Title: TG 20:2_38:6

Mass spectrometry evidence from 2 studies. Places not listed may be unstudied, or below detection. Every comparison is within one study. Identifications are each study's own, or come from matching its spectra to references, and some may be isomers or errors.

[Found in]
• liver (Mus musculus): 1 study
• liver tumor (Mus musculus): 1 study

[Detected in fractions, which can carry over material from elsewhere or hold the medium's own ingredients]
• SH-SY5Y cells, endolysosomes (Homo sapiens): 1 study

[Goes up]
• high fat diet vs control diet, both PBS injected, in liver of adult male C57BL/6N mice: 7.8x (n=4)